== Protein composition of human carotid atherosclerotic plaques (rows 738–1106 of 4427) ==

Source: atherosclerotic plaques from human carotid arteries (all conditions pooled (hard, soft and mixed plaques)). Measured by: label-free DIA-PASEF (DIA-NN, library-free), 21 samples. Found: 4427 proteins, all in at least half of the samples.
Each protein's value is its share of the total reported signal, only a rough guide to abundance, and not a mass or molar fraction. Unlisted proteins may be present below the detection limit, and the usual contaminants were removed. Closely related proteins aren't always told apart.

rank	symbol	protein name	abundance (ppm)
738	SPTAN1	Spectrin alpha chain, non-erythrocytic 1	180
739	IGHV4-28	Immunoglobulin heavy variable 4-28	180
740	USP5	Ubiquitin carboxyl-terminal hydrolase 5	180
741	CEMIP	Cell migration-inducing and hyaluronan-binding protein	180
742	NRP1	Neuropilin-1	180
743	HMCN1	Hemicentin-1	180
744	PGM1	Phosphoglucomutase-1	170
745	PSMD3	26S proteasome non-ATPase regulatory subunit 3	170
746	RPS20	Small ribosomal subunit protein uS10	170
747	CD55	Complement decay-accelerating factor	170
748	MYADM	Myeloid-associated differentiation marker	170
749	CYRIB	CYFIP-related Rac1 interactor B	170
750	HPR	Haptoglobin-related protein	170
751	SH3BGRL3	SH3 domain-binding glutamic acid-rich-like protein 3	170
752	EHD4	EH domain-containing protein 4	170
753	HEXA	Beta-hexosaminidase subunit alpha	170
754	CORO1C	Coronin-1C	170
755	SEC23A	Protein transport protein Sec23A	170
756	PAFAH1B1	Platelet-activating factor acetylhydrolase IB subunit beta	170
757	TXNL1	Thioredoxin-like protein 1	170
758	RHAG	Ammonium transporter Rh type A	170
759	PGK2	Phosphoglycerate kinase 2	170
760	GPX1	Glutathione peroxidase 1	170
761	SRSF2	Serine/arginine-rich splicing factor 2	170
762	SORBS3	Vinexin	170
763	LAMP2	Lysosome-associated membrane glycoprotein 2	170
764	CDC37	Hsp90 co-chaperone Cdc37	170
765	SPTBN1	Spectrin beta chain, non-erythrocytic 1	170
766	NPM1	Nucleophosmin	170
767	F13B	Coagulation factor XIII B chain	170
768	HSD17B4	Peroxisomal multifunctional enzyme type 2	170
769	PPP1CC/PPP1CA/PPP1CB	Serine/threonine-protein phosphatase PP1-gamma catalytic subunit	170
770	RAB14	Ras-related protein Rab-14	170
771	DNAJA2	DnaJ homolog subfamily A member 2	170
772	IGHD	Immunoglobulin heavy constant delta	170
773	TUBB6	Tubulin beta-6 chain	170
774	GNA11	Guanine nucleotide-binding protein subunit alpha-11	170
775	PSMC3	26S proteasome regulatory subunit 6A	170
776	HBG1/HBG2	Hemoglobin subunit gamma-1	170
777	NUCKS1	Nuclear ubiquitous casein and cyclin-dependent kinase substrate 1	170
778	ATP5PD	ATP synthase peripheral stalk subunit d, mitochondrial	170
779	CAPG	Macrophage-capping protein	170
780	COL21A1	Collagen alpha-1(XXI) chain	170
781	CAND1	Cullin-associated NEDD8-dissociated protein 1	160
782	ITGA3	Integrin alpha-3	160
783	NID2	Nidogen-2	160
784	THSD4	Thrombospondin type-1 domain-containing protein 4	160
785	CXCL12	Stromal cell-derived factor 1	160
786	IMMT	MICOS complex subunit MIC60	160
787	ERP44	Endoplasmic reticulum resident protein 44	160
788	ATP5PB	ATP synthase peripheral stalk subunit b, mitochondrial	160
789	GAA	Lysosomal alpha-glucosidase	160
790	CCT3	T-complex protein 1 subunit gamma	160
791	DDX39A/DDX39B	ATP-dependent RNA helicase DDX39A	160
792	IDH1	Isocitrate dehydrogenase [NADP] cytoplasmic	160
793	C1QBP	Complement component 1 Q subcomponent-binding protein, mitochondrial	160
794	ATP1A1	Sodium/potassium-transporting ATPase subunit alpha-1	160
795	SFRP4	Secreted frizzled-related protein 4	160
796	ACADVL	Very long-chain specific acyl-CoA dehydrogenase, mitochondrial	160
797	NIBAN2	Protein Niban 2	160
798	CCT6A	T-complex protein 1 subunit zeta	160
799	EIF3E	Eukaryotic translation initiation factor 3 subunit E	160
800	UBR1	E3 ubiquitin-protein ligase UBR1	160
801	PROZ	Vitamin K-dependent protein Z	160
802	HAPLN3	Hyaluronan and proteoglycan link protein 3	160
803	DARS1	Aspartate--tRNA ligase, cytoplasmic	160
804	RPL15	Large ribosomal subunit protein eL15	160
805	PCMT1	Protein-L-isoaspartate(D-aspartate) O-methyltransferase	160
806	ARHGDIB	Rho GDP-dissociation inhibitor 2	160
807	PSMA4	Proteasome subunit alpha type-4	160
808	C2CD2	C2 domain-containing protein 2	160
809	SEC11A	Signal peptidase complex catalytic subunit SEC11A	160
810	IGLL1	Immunoglobulin lambda-like polypeptide 1	160
811	TCP1	T-complex protein 1 subunit alpha	160
812	PTPRC	Receptor-type tyrosine-protein phosphatase C	160
813	ALOX5AP	Arachidonate 5-lipoxygenase-activating protein	160
814	CD151	CD151 antigen	160
815	QPCT	Glutaminyl-peptide cyclotransferase	160
816	RPL24	Large ribosomal subunit protein eL24	160
817	RPL35A	Large ribosomal subunit protein eL33	160
818	IGLV3-9	Immunoglobulin lambda variable 3-9	160
819	VDAC3	Non-selective voltage-gated ion channel VDAC3	160
820	C2	Complement C2	160
821	RPS14	Small ribosomal subunit protein uS11	160
822	IGHV5-51	Immunoglobulin heavy variable 5-51	160
823	RPS10	Small ribosomal subunit protein eS10	160
824	IGHV3-35	Probable non-functional immunoglobulin heavy variable 3-35	160
825	DECR1	2,4-dienoyl-CoA reductase [(3E)-enoyl-CoA-producing], mitochondrial	160
826	LANCL1	Glutathione S-transferase LANCL1	150
827	FCGRT	IgG receptor FcRn large subunit p51	150
828	STK24	Serine/threonine-protein kinase 24	150
829	SLC25A24	Mitochondrial adenyl nucleotide antiporter SLC25A24	150
830	PSME2	Proteasome activator complex subunit 2	150
831	EMILIN1	EMILIN-1	150
832	MYLK	Myosin light chain kinase, smooth muscle	150
833	RAP1A	Ras-related protein Rap-1A	150
834	SNX3	Sorting nexin-3	150
835	RNASE6	Ribonuclease K6	150
836	RAB8B	Ras-related protein Rab-8B	150
837	USP14	Ubiquitin carboxyl-terminal hydrolase 14	150
838	PGM2	Phosphopentomutase	150
839	DPYSL4	Dihydropyrimidinase-related protein 4	150
840	PPP2R1A	Serine/threonine-protein phosphatase 2A 65 kDa regulatory subunit A alpha isoform	150
841	ALCAM	CD166 antigen	150
842	DNAJC3	DnaJ homolog subfamily C member 3	150
843	CFHR5	Complement factor H-related protein 5	150
844	AKR1A1	Aldo-keto reductase family 1 member A1	150
845	SYPL1	Synaptophysin-like protein 1	150
846	PSMB7	Proteasome subunit beta type-7	150
847	SLC15A4	Solute carrier family 15 member 4	150
848	FHL2	Four and a half LIM domains protein 2	150
849	ASPH	Aspartyl/asparaginyl beta-hydroxylase	150
850	AZU1	Azurocidin	150
851	UGDH	UDP-glucose 6-dehydrogenase	150
852	GARS1	Glycine--tRNA ligase	150
853	RPL11	Large ribosomal subunit protein uL5	150
854	GNA14/GNA11/GNAQ	Guanine nucleotide-binding protein subunit alpha-14	150
855	PGAM1	Phosphoglycerate mutase 1	150
856	PSMD9	26S proteasome non-ATPase regulatory subunit 9	150
857	CFL2	Cofilin-2	150
858	CAST	Calpastatin	150
859	CHMP3	Charged multivesicular body protein 3	150
860	COPA	Coatomer subunit alpha	150
861	EPPK1/PLEC	Epiplakin	150
862	NCEH1	Neutral cholesterol ester hydrolase 1	150
863	CANX	Calnexin	150
864	BANF1	Barrier-to-autointegration factor	150
865	STIP1	Stress-induced-phosphoprotein 1	150
866	PRKDC	DNA-dependent protein kinase catalytic subunit	150
867	CTSL	Procathepsin L	150
868	HDGF	Hepatoma-derived growth factor	150
869	RAD23B	UV excision repair protein RAD23 homolog B	150
870	SPTB	Spectrin beta chain, erythrocytic	140
871	AP2B1/AP1B1	AP-2 complex subunit beta	140
872	MAOB	Amine oxidase [flavin-containing] B	140
873	ATP1B1	Sodium/potassium-transporting ATPase subunit beta-1	140
874	ATP6V0D1	V-type proton ATPase subunit d 1	140
875	FABP4	Fatty acid-binding protein, adipocyte	140
876	UBE2V1	Ubiquitin-conjugating enzyme E2 variant 1	140
877	PDLIM3	PDZ and LIM domain protein 3	140
878	EIF3A	Eukaryotic translation initiation factor 3 subunit A	140
879	CST3	Cystatin-C	140
880	CSK	Tyrosine-protein kinase CSK	140
881	CPN1	Carboxypeptidase N catalytic chain	140
882	BSG	Basigin	140
883	CTSF	Cathepsin F	140
884	KANK2	KN motif and ankyrin repeat domain-containing protein 2	140
885	GUSB	Beta-glucuronidase	140
886	KRT8	Keratin, type II cytoskeletal 8	140
887	DLST	Dihydrolipoyllysine-residue succinyltransferase component of 2-oxoglutarate dehydrogenase complex, mitochondrial	140
888	FKBP2	Peptidyl-prolyl cis-trans isomerase FKBP2	140
889	HSPA4	Heat shock 70 kDa protein 4	140
890	KIF5B	Kinesin-1 heavy chain	140
891	ACTN2	Alpha-actinin-2	140
892	ARPC5	Actin-related protein 2/3 complex subunit 5	140
893	ACLY	ATP-citrate synthase	140
894	SNCG	Gamma-synuclein	140
895	CPN2	Carboxypeptidase N subunit 2	140
896	ABCA1	Phospholipid-transporting ATPase ABCA1	140
897	HNRNPD	Heterogeneous nuclear ribonucleoprotein D0	140
898	SDHB	Succinate dehydrogenase [ubiquinone] iron-sulfur subunit, mitochondrial	140
899	BST1	ADP-ribosyl cyclase/cyclic ADP-ribose hydrolase 2	140
900	SBDS	Ribosome maturation protein SBDS	140
901	PDE4DIP	Myomegalin	140
902	GNAI3	Guanine nucleotide-binding protein G(i) subunit alpha-3	140
903	FHL3	Four and a half LIM domains protein 3	140
904	DHRS7	Dehydrogenase/reductase SDR family member 7	140
905	RAP2A/RAP2B/RAP2C	Ras-related protein Rap-2a	140
906	GLO1	Lactoylglutathione lyase	140
907	COLGALT1	Procollagen galactosyltransferase 1	140
908	SSB	Lupus La protein	140
909	GMFG	Glia maturation factor gamma	140
910	HNRNPA3	Heterogeneous nuclear ribonucleoprotein A3	140
911	ACTR1B/ACTR1A	Beta-centractin	140
912	EFHD2	EF-hand domain-containing protein D2	140
913	ANTXR1	Anthrax toxin receptor 1	140
914	NANS	N-acetylneuraminate-9-phosphate synthase	140
915	SNRPD1	Small nuclear ribonucleoprotein Sm D1	140
916	H3-7	Histone H3-7	140
917	ECM2	Extracellular matrix protein 2	140
918	PGLS	6-phosphogluconolactonase	140
919	ENTPD1	Ectonucleoside triphosphate diphosphohydrolase 1	140
920	SMC1A	Structural maintenance of chromosomes protein 1A	140
921	ME2	NAD-dependent malic enzyme, mitochondrial	140
922	LGMN	Legumain	140
923	PSMA7	Proteasome subunit alpha type-7	140
924	MGAT1	Alpha-1,3-mannosyl-glycoprotein 2-beta-N-acetylglucosaminyltransferase	140
925	SPARCL1	SPARC-like protein 1	140
926	SND1	Staphylococcal nuclease domain-containing protein 1	140
927	PSMD14	26S proteasome non-ATPase regulatory subunit 14	140
928	PSMB1	Proteasome subunit beta type-1	140
929	HSPA2	Heat shock-related 70 kDa protein 2	140
930	NDUFS1	NADH-ubiquinone oxidoreductase 75 kDa subunit, mitochondrial	140
931	RPL23	Large ribosomal subunit protein uL14	140
932	SERPINH1	Serpin H1	140
933	PITHD1	PITH domain-containing protein 1	130
934	BASP1	Brain acid soluble protein 1	130
935	SRPX2	Sushi repeat-containing protein SRPX2	130
936	COX6C	Cytochrome c oxidase subunit 6C	130
937	ATP6V1H	V-type proton ATPase subunit H	130
938	GSR	Glutathione reductase, mitochondrial	130
939	EEA1	Early endosome antigen 1	130
940	MYO1F	Unconventional myosin-If	130
941	ARG1	Arginase-1	130
942	COX7A2	Cytochrome c oxidase subunit 7A2, mitochondrial	130
943	RAB35	Ras-related protein Rab-35	130
944	SLC25A4	ADP/ATP translocase 1	130
945	RAB5C	Ras-related protein Rab-5C	130
946	FBP1	Fructose-1,6-bisphosphatase 1	130
947	ISLR	Immunoglobulin superfamily containing leucine-rich repeat protein	130
948	SOST	Sclerostin	130
949	EPRS1	Bifunctional glutamate/proline--tRNA ligase	130
950	NEXN	Nexilin	130
951	LAMA4	Laminin subunit alpha-4	130
952	GNAS	Guanine nucleotide-binding protein G(s) subunit alpha isoforms short	130
953	ENO2	Gamma-enolase	130
954	PRKAR1A	cAMP-dependent protein kinase type I-alpha regulatory subunit	130
955	SRI	Sorcin	130
956	SLMAP	Sarcolemmal membrane-associated protein	130
957	RHOG	Rho-related GTP-binding protein RhoG	130
958	ITGAM	Integrin alpha-M	130
959	VWF	von Willebrand factor	130
960	IGLV3-25/IGLV3-27	Immunoglobulin lambda variable 3-25	130
961	YWHAQ	14-3-3 protein theta	130
962	FKBP10	Peptidyl-prolyl cis-trans isomerase FKBP10	130
963	LTA4H	Leukotriene A-4 hydrolase	130
964	ITGA11	Integrin alpha-11	130
965	S100A10	Protein S100-A10	130
966	PA2G4	Proliferation-associated protein 2G4	130
967	KARS1	Lysine--tRNA ligase	130
968	ETFB	Electron transfer flavoprotein subunit beta	130
969	LAMB1	Laminin subunit beta-1	130
970	RNASE4	Ribonuclease 4	130
971	IGHA2	Immunoglobulin heavy constant alpha 2	130
972	UNC45A	Protein unc-45 homolog A	130
973	SERPINA7	Thyroxine-binding globulin	130
974	ACAT1	Acetyl-CoA acetyltransferase, mitochondrial	130
975	TES	Testin	130
976	IGF2	Insulin-like growth factor 2	130
977	PFKP	ATP-dependent 6-phosphofructokinase, platelet type	130
978	SLC3A2	Amino acid transporter heavy chain SLC3A2	130
979	SLC44A2	Choline transporter-like protein 2	130
980	PSMB3	Proteasome subunit beta type-3	130
981	LGALS9	Galectin-9	130
982	MYDGF	Myeloid-derived growth factor	130
983	IGKV1-17	Immunoglobulin kappa variable 1-17	130
984	COX4I1	Cytochrome c oxidase subunit 4 isoform 1, mitochondrial	130
985	RAB18	Ras-related protein Rab-18	130
986	SEPTIN8	Septin-8	120
987	SRSF3	Serine/arginine-rich splicing factor 3	120
988	PODN	Podocan	120
989	ACAA2	3-ketoacyl-CoA thiolase, mitochondrial	120
990	TPD52L2	Tumor protein D54	120
991	HSD17B11	Estradiol 17-beta-dehydrogenase 11	120
992	HNRNPR	Heterogeneous nuclear ribonucleoprotein R	120
993	CDK5	Cyclin-dependent kinase 5	120
994	NPEPPS	Puromycin-sensitive aminopeptidase	120
995	MAPRE1	Microtubule-associated protein RP/EB family member 1	120
996	RPL22	Large ribosomal subunit protein eL22	120
997	NPC2	NPC intracellular cholesterol transporter 2	120
998	MAP1LC3A	Microtubule-associated protein 1 light chain 3 alpha	120
999	RAB21	Ras-related protein Rab-21	120
1000	HSD17B10	3-hydroxyacyl-CoA dehydrogenase type-2	120
1001	RFTN1	Raftlin	120
1002	GNAQ	Guanine nucleotide-binding protein G(q) subunit alpha	120
1003	SEC61A1	Protein transport protein Sec61 subunit alpha isoform 1	120
1004	CPA3	Mast cell carboxypeptidase A	120
1005	CCL18	C-C motif chemokine 18	120
1006	HSPB6	Heat shock protein beta-6	120
1007	SCPEP1	Retinoid-inducible serine carboxypeptidase	120
1008	F11	Coagulation factor XI	120
1009	CKAP4	Cytoskeleton-associated protein 4	120
1010	UBA3	NEDD8-activating enzyme E1 catalytic subunit	120
1011	ACO2	Aconitate hydratase, mitochondrial	120
1012	FLII	Protein flightless-1 homolog	120
1013	PTBP1	Polypyrimidine tract-binding protein 1	120
1014	RNPEP	Aminopeptidase B	120
1015	ATIC	Bifunctional purine biosynthesis protein ATIC	120
1016	HPRT1	Hypoxanthine-guanine phosphoribosyltransferase	120
1017	VAMP7	Vesicle-associated membrane protein 7	120
1018	ATP2A2	Sarcoplasmic/endoplasmic reticulum calcium ATPase 2	120
1019	CD163	Scavenger receptor cysteine-rich type 1 protein M130	120
1020	HEXB	Beta-hexosaminidase subunit beta	120
1021	ELOC	Elongin-C	120
1022	MAP1B	Microtubule-associated protein 1B	120
1023	RRBP1	Ribosome-binding protein 1	120
1024	PDXK	Pyridoxal kinase	120
1025	CCN5	CCN family member 5	120
1026	VASP	Vasodilator-stimulated phosphoprotein	120
1027	PICALM	Phosphatidylinositol-binding clathrin assembly protein	120
1028	HABP2	Factor VII-activating protease	120
1029	MECP2	Methyl-CpG-binding protein 2	120
1030	SARS1	Serine--tRNA ligase, cytoplasmic	120
1031	COPS2	COP9 signalosome complex subunit 2	120
1032	SPTA1	Spectrin alpha chain, erythrocytic 1	120
1033	GASK1B	Golgi-associated kinase 1B	120
1034	PLS1	Plastin-1	120
1035	CFHR1	Complement factor H-related protein 1	120
1036	DDX5	Probable ATP-dependent RNA helicase DDX5	120
1037	PRKCSH	Glucosidase 2 subunit beta	120
1038	CFD	Complement factor D	120
1039	KRT18	Keratin, type I cytoskeletal 18	120
1040	ATAD3A	ATPase family AAA domain-containing protein 3A	120
1041	ILF3	Interleukin enhancer-binding factor 3	120
1042	EIF4G1	Eukaryotic translation initiation factor 4 gamma 1	120
1043	NAPA	Alpha-soluble NSF attachment protein	120
1044	ADAMDEC1	ADAM DEC1	120
1045	SERPINA6	Corticosteroid-binding globulin	120
1046	COPG1	Coatomer subunit gamma-1	120
1047	ERGIC1	Endoplasmic reticulum-Golgi intermediate compartment protein 1	120
1048	LMNB1	Lamin-B1	120
1049	HLA-DPB1	HLA class II histocompatibility antigen, DP beta 1 chain	120
1050	TMED10	Transmembrane emp24 domain-containing protein 10	120
1051	PYGL	Glycogen phosphorylase, liver form	120
1052	PRPS2/PRPS1	Ribose-phosphate pyrophosphokinase 2	120
1053	HSP90AB2P	Putative heat shock protein HSP 90-beta 2	110
1054	PURA	Transcriptional activator protein Pur-alpha	110
1055	TMED5	Transmembrane emp24 domain-containing protein 5	110
1056	IPO5	Importin-5	110
1057	WASHC5	WASH complex subunit 5	110
1058	ECHS1	Enoyl-CoA hydratase, mitochondrial	110
1059	PARP1	Poly [ADP-ribose] polymerase 1	110
1060	PRKAR2A	cAMP-dependent protein kinase type II-alpha regulatory subunit	110
1061	RPL36	Large ribosomal subunit protein eL36	110
1062	F7	Coagulation factor VII	110
1063	GRHPR	Glyoxylate reductase/hydroxypyruvate reductase	110
1064	PGRMC2	Membrane-associated progesterone receptor component 2	110
1065	SPARC	SPARC	110
1066	LMAN1	Protein ERGIC-53	110
1067	GXYLT2	Glucoside xylosyltransferase 2	110
1068	ANP32A	Acidic leucine-rich nuclear phosphoprotein 32 family member A	110
1069	STT3A	Dolichyl-diphosphooligosaccharide--protein glycosyltransferase subunit STT3A	110
1070	PIGR	Polymeric immunoglobulin receptor	110
1071	GNB1	Guanine nucleotide-binding protein G(I)/G(S)/G(T) subunit beta-1	110
1072	CTNNA2/CTNNA1	Catenin alpha-2	110
1073	BCAT1	Branched-chain-amino-acid aminotransferase, cytosolic	110
1074	ITGAX	Integrin alpha-X	110
1075	PLIN3	Perilipin-3	110
1076	IGHV3-15	Immunoglobulin heavy variable 3-15	110
1077	RUVBL2	RuvB-like 2	110
1078	RPL18A	Large ribosomal subunit protein eL20	110
1079	ITPR1	Inositol 1,4,5-trisphosphate-gated calcium channel ITPR1	110
1080	NUCB1	Nucleobindin-1	110
1081	RBM39	RNA-binding protein 39	110
1082	COL8A2	Collagen alpha-2(VIII) chain	110
1083	RAB12	Ras-related protein Rab-12	110
1084	SEPTIN9	Septin-9	110
1085	PZP	Pregnancy zone protein	110
1086	COPB1	Coatomer subunit beta	110
1087	VAMP2/VAMP3	Vesicle-associated membrane protein 2	110
1088	PABPC1/PABPC3	Polyadenylate-binding protein 1	110
1089	NDUFA4	Cytochrome c oxidase subunit NDUFA4	110
1090	SERPINB9	Serpin B9	110
1091	MAPK3	Mitogen-activated protein kinase 3	110
1092	CYB5R1	NADH-cytochrome b5 reductase 1	110
1093	PSMD11	26S proteasome non-ATPase regulatory subunit 11	110
1094	PROCR	Endothelial protein C receptor	110
1095	PFKM	ATP-dependent 6-phosphofructokinase, muscle type	110
1096	PSMD8	26S proteasome non-ATPase regulatory subunit 8	110
1097	HYOU1	Hypoxia up-regulated protein 1	110
1098	GLRX	Glutaredoxin-1	110
1099	MATR3	Matrin-3	110
1100	ARL8A/ARL8B	ADP-ribosylation factor-like protein 8A	110
1101	ETFA	Electron transfer flavoprotein subunit alpha, mitochondrial	110
1102	SMOC2	SPARC-related modular calcium-binding protein 2	110
1103	CRYZ	Quinone oxidoreductase	110
1104	NUP210L	Nuclear pore membrane glycoprotein 210-like	110
1105	EIF2S1	Eukaryotic translation initiation factor 2 subunit 1	110
1106	SNRPD3	Small nuclear ribonucleoprotein Sm D3	110